## Phocaeicola vulgatus proteome after 30 minutes of tolfenamic acid

Mid-exponential cultures of Phocaeicola vulgatus in mGAM were exposed for 30 minutes to tolfenamic acid, a non-steroidal anti-inflammatory drug of the fenamate class, and compared with untreated cultures. At this sub-inhibitory dose tolfenamic acid protects the bacterium from macrolide antibiotics.

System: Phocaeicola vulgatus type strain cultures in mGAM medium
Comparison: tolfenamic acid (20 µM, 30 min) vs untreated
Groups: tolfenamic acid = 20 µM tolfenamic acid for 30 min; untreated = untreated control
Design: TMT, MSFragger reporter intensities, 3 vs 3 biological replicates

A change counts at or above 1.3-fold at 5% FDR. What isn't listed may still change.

Of 1835 proteins tested, 4 were higher and 2 lower in “tolfenamic acid” than in “untreated”.

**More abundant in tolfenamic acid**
BVU_1673, Multidrug efflux protein: 2.1x, 3/3 agree
BVU_1675, Putative transport related, lipoprotein: 1.7x, 3/3 agree
BVU_1674, Multidrug resistance protein, AcrB/AcrD family: 1.6x, 3/3 agree
BVU_2157, Putative outer membrane protein, probably involved in nutrient binding: 1.3x, 3/3 agree

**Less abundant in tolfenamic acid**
BVU_1243, Fimbrillin family protein: 1.4x, 3/3 agree
BVU_1663, Glycoside hydrolase family 32, candidate levanase: 1.3x, 3/3 agree

A handful of proteins move. The clearest are the three subunits of the RND-type efflux pump BVU_1673–1675, which rise roughly 1.6- to 2.1-fold.